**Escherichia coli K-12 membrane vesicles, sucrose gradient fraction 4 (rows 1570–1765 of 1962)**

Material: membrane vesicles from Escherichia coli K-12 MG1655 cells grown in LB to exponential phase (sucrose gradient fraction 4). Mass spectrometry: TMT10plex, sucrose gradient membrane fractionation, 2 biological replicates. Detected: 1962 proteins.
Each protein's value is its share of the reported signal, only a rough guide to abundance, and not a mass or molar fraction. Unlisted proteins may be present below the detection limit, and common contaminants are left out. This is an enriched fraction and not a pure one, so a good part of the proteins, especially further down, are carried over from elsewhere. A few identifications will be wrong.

- lysC, Lysine-sensitive aspartokinase 3 [P08660] — 42 ppm
- yeiE, Uncharacterized HTH-type transcriptional regulator YeiE [P0ACR4] — 42 ppm
- lpxA, Acyl-[acyl-carrier-protein]--UDP-N-acetylglucosamine O-acyltransferase [P0A722] — 42 ppm
- murD, UDP-N-acetylmuramoylalanine--D-glutamate ligase [P14900] — 41 ppm
- hisI, Histidine biosynthesis bifunctional protein HisIE [P06989] — 41 ppm
- fliC, Flagellin [P04949] — 41 ppm, detected in 1 of 2
- nrdR, Transcriptional repressor NrdR [P0A8D0] — 41 ppm, detected in 1 of 2
- tcyJ, L-cystine-binding protein TcyJ [P0AEM9] — 41 ppm, detected in 1 of 2
- araJ, Putative transporter AraJ [P23910] — 41 ppm
- potG, Putrescine transport ATP-binding protein PotG [P31134] — 41 ppm
- mepK, Peptidoglycan L,D-endopeptidase MepK [P0AB06] — 41 ppm
- hdfR, HTH-type transcriptional regulator HdfR [P0A8R9] — 41 ppm
- rpmE, Large ribosomal subunit protein bL31 [P0A7M9] — 41 ppm
- trmD, tRNA (guanine-N(1)-)-methyltransferase [P0A873] — 41 ppm
- aceK, Isocitrate dehydrogenase kinase/phosphatase [P11071] — 40 ppm
- yneE, Voltage-dependent anion channel-forming protein YneE [P76146] — 40 ppm
- matP, Macrodomain Ter protein [P0A8N0] — 40 ppm
- speB, Agmatinase [P60651] — 40 ppm, detected in 1 of 2
- psuT, Putative pseudouridine transporter [P33024] — 40 ppm
- panE, 2-dehydropantoate 2-reductase [P0A9J4] — 40 ppm
- ptsH, Phosphocarrier protein HPr [P0AA04] — 40 ppm
- evgA, DNA-binding transcriptional activator EvgA [P0ACZ4] — 39 ppm
- rsuA, Ribosomal small subunit pseudouridine synthase A [P0AA43] — 39 ppm
- ycgL, Protein YcgL [P0AB43] — 39 ppm
- kduD, 2-dehydro-3-deoxy-D-gluconate 5-dehydrogenase [P37769] — 39 ppm
- msrQ, Protein-methionine-sulfoxide reductase heme-binding subunit MsrQ [P76343] — 39 ppm
- ybjD, Uncharacterized protein YbjD [P75828] — 39 ppm
- rng, Ribonuclease G [P0A9J0] — 39 ppm
- recT, Protein RecT [P33228] — 39 ppm
- ilvE, Branched-chain-amino-acid aminotransferase [P0AB80] — 38 ppm
- yihN, Inner membrane protein YihN [P32135] — 38 ppm
- yajD, Putative HNH nuclease YajD [P0AAQ2] — 38 ppm
- nfo, Endonuclease 4 [P0A6C1] — 38 ppm
- gudP, Probable galactarate/D-glucarate transporter GudP [Q46916] — 38 ppm, detected in 1 of 2
- recN, DNA repair protein RecN [P05824] — 38 ppm
- yihI, Der GTPase-activating protein YihI [P0A8H6] — 38 ppm
- wecH, O-acetyltransferase WecH [P37669] — 38 ppm
- feoA, Fe(2+) transport protein A [P0AEL3] — 38 ppm
- truD, tRNA pseudouridine synthase D [Q57261] — 37 ppm
- bsmA, Lipoprotein BsmA [P39297] — 37 ppm
- psuG, Pseudouridine-5'-phosphate glycosidase [P33025] — 37 ppm
- flgI, Flagellar P-ring protein [P0A6S3] — 37 ppm
- yibL, Uncharacterized protein YibL [P0ADK8] — 37 ppm
- proA, Gamma-glutamyl phosphate reductase [P07004] — 37 ppm
- gpr, L-glyceraldehyde 3-phosphate reductase [Q46851] — 37 ppm
- rssA, NTE family protein RssA [P0AFR0] — 37 ppm
- lasT, Uncharacterized tRNA/rRNA methyltransferase LasT [P37005] — 37 ppm
- yeaH, UPF0229 protein YeaH [P76235] — 37 ppm
- ybhL, Inner membrane protein YbhL [P0AAC4] — 37 ppm
- rsgA, Small ribosomal subunit biogenesis GTPase RsgA [P39286] — 37 ppm
- rsmI, Ribosomal RNA small subunit methyltransferase I [P67087] — 36 ppm
- bcsA, Cellulose synthase catalytic subunit [UDP-forming] [P37653] — 36 ppm
- wecB, UDP-N-acetylglucosamine 2-epimerase [P27828] — 36 ppm
- yigI, Medium/long-chain acyl-CoA thioesterase YigI [P0ADP2] — 36 ppm, detected in 1 of 2
- rluD, Ribosomal large subunit pseudouridine synthase D [P33643] — 36 ppm
- purU, Formyltetrahydrofolate deformylase [P37051] — 36 ppm
- pdeR, Cyclic di-GMP phosphodiesterase PdeR [P77334] — 36 ppm
- yjeH, L-methionine/branched-chain amino acid exporter YjeH [P39277] — 35 ppm
- def, Peptide deformylase [P0A6K3] — 35 ppm
- csgG, Curli production assembly/transport component CsgG [P0AEA2] — 35 ppm
- dksA, RNA polymerase-binding transcription factor DksA [P0ABS1] — 35 ppm
- queC, 7-cyano-7-deazaguanine synthase [P77756] — 35 ppm
- yehX, Glycine betaine uptake system ATP-binding protein YehX [P33360] — 35 ppm
- dusB, tRNA-dihydrouridine synthase B [P0ABT5] — 34 ppm
- lexA, LexA repressor [P0A7C2] — 34 ppm
- gadE, Transcriptional regulator GadE [P63204] — 34 ppm, detected in 1 of 2
- argR, Arginine repressor [P0A6D0] — 34 ppm
- ytfK, Uncharacterized protein YtfK [P0ADE2] — 34 ppm
- sodB, Superoxide dismutase [Fe] [P0AGD3] — 34 ppm
- bcp, Peroxiredoxin Bcp [P0AE52] — 34 ppm, detected in 1 of 2
- selA, L-seryl-tRNA(Sec) selenium transferase [P0A821] — 34 ppm
- ydfO, Uncharacterized protein YdfO [P76156] — 34 ppm
- glsA2, Glutaminase 2 [P0A6W0] — 33 ppm
- recG, ATP-dependent DNA helicase RecG [P24230] — 33 ppm
- potD, Spermidine/putrescine-binding periplasmic protein [P0AFK9] — 33 ppm
- entB, Enterobactin synthase component B [P0ADI4] — 33 ppm
- abpB, Anti-bacteriophage protein B [P52126] — 33 ppm, detected in 1 of 2
- rlmM, Ribosomal RNA large subunit methyltransferase M [P0ADR6] — 33 ppm
- xylH, Xylose transport system permease protein XylH [P0AGI4] — 33 ppm
- tus, DNA replication terminus site-binding protein [P16525] — 33 ppm, detected in 1 of 2
- nanM, N-acetylneuraminate epimerase [P39371] — 33 ppm, detected in 1 of 2
- ppiC, Peptidyl-prolyl cis-trans isomerase C [P0A9L5] — 33 ppm
- eptA, Phosphoethanolamine transferase EptA [P30845] — 32 ppm
- yfiE, Uncharacterized HTH-type transcriptional regulator YfiE [P33634] — 32 ppm
- truA, tRNA pseudouridine synthase A [P07649] — 32 ppm
- garL, 5-keto-4-deoxy-D-glucarate aldolase [P23522] — 32 ppm, detected in 1 of 2
- yceD, Large ribosomal RNA subunit accumulation protein YceD [P0AB28] — 32 ppm
- ydhV, Uncharacterized oxidoreductase YdhV [P76192] — 32 ppm
- dcd, dCTP deaminase [P28248] — 32 ppm
- dsbC, Thiol:disulfide interchange protein DsbC [P0AEG6] — 32 ppm, detected in 1 of 2
- moeA, Molybdopterin molybdenumtransferase [P12281] — 32 ppm
- yjhI, Uncharacterized HTH-type transcriptional regulator YjhI [P39360] — 32 ppm
- lit, Cell death peptidase [P11072] — 32 ppm, detected in 1 of 2
- nanY, 2,7-anhydro-N-acetylneuraminate hydratase [P39353] — 32 ppm, detected in 1 of 2
- ydeM, Anaerobic sulfatase-maturating enzyme homolog YdeM [P76134] — 32 ppm, detected in 1 of 2
- ydcF, Protein YdcF [P34209] — 31 ppm
- nudL, Uncharacterized Nudix hydrolase NudL [P43337] — 31 ppm, detected in 1 of 2
- ybcJ, Putative RNA-binding protein YbcJ [P0AAS7] — 31 ppm
- uhpA, Transcriptional regulatory protein UhpA [P0AGA6] — 31 ppm
- murB, UDP-N-acetylenolpyruvoylglucosamine reductase [P08373] — 31 ppm
- spy, Periplasmic chaperone Spy [P77754] — 31 ppm
- ilvI, Acetolactate synthase isozyme 3 large subunit [P00893] — 31 ppm
- dapB, 4-hydroxy-tetrahydrodipicolinate reductase [P04036] — 31 ppm
- purH, Bifunctional purine biosynthesis protein PurH [P15639] — 31 ppm
- araE, Arabinose-proton symporter [P0AE24] — 31 ppm
- lipB, Octanoyltransferase [P60720] — 31 ppm
- purN, Phosphoribosylglycinamide formyltransferase [P08179] — 31 ppm
- amn, AMP nucleosidase [P0AE12] — 31 ppm
- tas, Protein tas [P0A9T4] — 31 ppm
- tadA, tRNA-specific adenosine deaminase [P68398] — 30 ppm
- melA, Alpha-galactosidase [P06720] — 30 ppm
- pyrB, Aspartate carbamoyltransferase catalytic subunit [P0A786] — 30 ppm
- yhbE, Uncharacterized inner membrane transporter YhbE [P0AA73] — 30 ppm
- rsmB, Ribosomal RNA small subunit methyltransferase B [P36929] — 30 ppm
- rarD, Protein RarD [P27844] — 30 ppm
- fumD, Fumarase D [P0ACX5] — 29 ppm
- yghU, Disulfide-bond oxidoreductase YghU [Q46845] — 29 ppm, detected in 1 of 2
- cobB, NAD-dependent protein deacylase [P75960] — 29 ppm
- fucK, L-fuculokinase [P11553] — 29 ppm
- truB, tRNA pseudouridine synthase B [P60340] — 29 ppm
- ycdY, Chaperone protein YcdY [P75915] — 29 ppm, detected in 1 of 2
- yjgM, Uncharacterized N-acetyltransferase YjgM [P39337] — 29 ppm
- katE, Catalase HPII [P21179] — 29 ppm
- yebC, Probable transcriptional regulatory protein YebC [P0A8A0] — 29 ppm
- yeeN, Probable transcriptional regulatory protein YeeN [P0A8A2] — 28 ppm
- bdcR, HTH-type transcriptional repressor BdcR [P39334] — 28 ppm, detected in 1 of 2
- araC, Arabinose operon regulatory protein [P0A9E0] — 28 ppm
- yggN, Uncharacterized protein YggN [P0ADS9] — 28 ppm
- mtlD, Mannitol-1-phosphate 5-dehydrogenase [P09424] — 28 ppm, detected in 1 of 2
- yqjI, Transcriptional regulator YqjI [P64588] — 28 ppm
- dgcT, Probable diguanylate cyclase DgcT [P75908] — 28 ppm
- aroC, Chorismate synthase [P12008] — 28 ppm
- uxuR, Uxu operon transcriptional regulator [P39161] — 28 ppm
- gdhA, NADP-specific glutamate dehydrogenase [P00370] — 28 ppm
- sseA, 3-mercaptopyruvate sulfurtransferase [P31142] — 28 ppm, detected in 1 of 2
- thiP, Thiamine transport system permease protein ThiP [P31549] — 27 ppm, detected in 1 of 2
- cysU, Sulfate transport system permease protein CysT [P16701] — 27 ppm
- rlmB, 23S rRNA (guanosine-2'-O-)-methyltransferase RlmB [P63177] — 27 ppm
- ribE, 6,7-dimethyl-8-ribityllumazine synthase [P61714] — 27 ppm
- cecR, HTH-type transcriptional dual regulator CecR [P0ACU0] — 27 ppm
- hslO, 33 kDa chaperonin [P0A6Y5] — 27 ppm, detected in 1 of 2
- rpmI, Large ribosomal subunit protein bL35 [P0A7Q1] — 27 ppm
- rimK, Ribosomal protein bS6--L-glutamate ligase [P0C0U4] — 27 ppm
- ftsB, Cell division protein FtsB [P0A6S5] — 27 ppm
- clpS, ATP-dependent Clp protease adapter protein ClpS [P0A8Q6] — 27 ppm, detected in 1 of 2
- rpiR, HTH-type transcriptional regulator RpiR [P0ACS7] — 26 ppm
- nikD, Nickel import ATP-binding protein NikD [P33593] — 26 ppm
- phnO, Aminoalkylphosphonate N-acetyltransferase [P16691] — 26 ppm
- dcuR, Transcriptional regulatory protein DcuR [P0AD01] — 26 ppm
- puuP, Putrescine importer PuuP [P76037] — 26 ppm
- gstA, Glutathione S-transferase GstA [P0A9D2] — 26 ppm
- moaC, Cyclic pyranopterin monophosphate synthase [P0A738] — 26 ppm
- epmB, L-lysine 2,3-aminomutase [P39280] — 26 ppm
- kefG, Glutathione-regulated potassium-efflux system ancillary protein KefG [P0A756] — 26 ppm
- gluQ, Glutamyl-Q tRNA(Asp) synthetase [P27305] — 26 ppm
- rsmD, Ribosomal RNA small subunit methyltransferase D [P0ADX9] — 26 ppm
- cmoM, tRNA 5-carboxymethoxyuridine methyltransferase [P36566] — 26 ppm
- ppa, Inorganic pyrophosphatase [P0A7A9] — 26 ppm, detected in 1 of 2
- yagF, D-xylonate dehydratase YagF [P77596] — 26 ppm
- gadA, Glutamate decarboxylase alpha [P69908] — 25 ppm
- melB, Melibiose permease [P02921] — 25 ppm, detected in 1 of 2
- tilS, tRNA(Ile)-lysidine synthase [P52097] — 25 ppm
- fadM, Long-chain acyl-CoA thioesterase FadM [P77712] — 25 ppm
- sbcD, Nuclease SbcCD subunit D [P0AG76] — 25 ppm
- qorA, Quinone oxidoreductase 1 [P28304] — 24 ppm
- mukE, Chromosome partition protein MukE [P22524] — 24 ppm
- ptsA, Multiphosphoryl transfer protein 2 [P32670] — 24 ppm
- lacZ, Beta-galactosidase [P00722] — 24 ppm
- rsfS, Ribosomal silencing factor RsfS [P0AAT6] — 24 ppm, detected in 1 of 2
- tesB, Acyl-CoA thioesterase 2 [P0AGG2] — 24 ppm
- frmB, S-formylglutathione hydrolase FrmB [P51025] — 24 ppm
- nudC, NAD-capped RNA hydrolase NudC [P32664] — 24 ppm
- acs, Acetyl-coenzyme A synthetase [P27550] — 24 ppm
- yigL, Pyridoxal phosphate phosphatase YigL [P27848] — 24 ppm
- dmsD, Tat proofreading chaperone DmsD [P69853] — 24 ppm
- relE, mRNA interferase toxin RelE [P0C077] — 24 ppm
- creB, Transcriptional regulatory protein CreB [P08368] — 24 ppm
- mdoD, Glucans biosynthesis protein D [P40120] — 24 ppm
- fepB, Ferric enterobactin-binding periplasmic protein FepB [P0AEL6] — 24 ppm, detected in 1 of 2
- lgoR, Probable HTH-type transcriptional regulator LgoR [P39399] — 23 ppm
- rseA, Anti-sigma-E factor RseA [P0AFX7] — 23 ppm
- malI, Maltose regulon regulatory protein MalI [P18811] — 23 ppm
- ygiW, Protein YgiW [P0ADU5] — 23 ppm, detected in 1 of 2
- ilvY, HTH-type transcriptional regulator IlvY [P05827] — 23 ppm
- kefF, Glutathione-regulated potassium-efflux system ancillary protein KefF [P0A754] — 23 ppm, detected in 1 of 2
- ydjF, Uncharacterized HTH-type transcriptional regulator YdjF [P77721] — 23 ppm
- nfuA, Fe/S biogenesis protein NfuA [P63020] — 23 ppm
- ynjI, Inner membrane protein YnjI [P76228] — 23 ppm, detected in 1 of 2
- yihX, Alpha-D-glucose 1-phosphate phosphatase YihX [P0A8Y3] — 23 ppm, detected in 1 of 2
- yhhA, Uncharacterized protein YhhA [P0ADX7] — 23 ppm, detected in 1 of 2
- uxuA, Mannonate dehydratase [P24215] — 23 ppm, detected in 1 of 2
- thiM, Hydroxyethylthiazole kinase [P76423] — 23 ppm, detected in 1 of 2
- aegA, Putative oxidoreductase AegA [P37127] — 23 ppm
- yigB, 5-amino-6-(5-phospho-D-ribitylamino)uracil phosphatase YigB [P0ADP0] — 22 ppm
- trxB, Thioredoxin reductase [P0A9P4] — 22 ppm
- hcp, Hydroxylamine reductase [P75825] — 22 ppm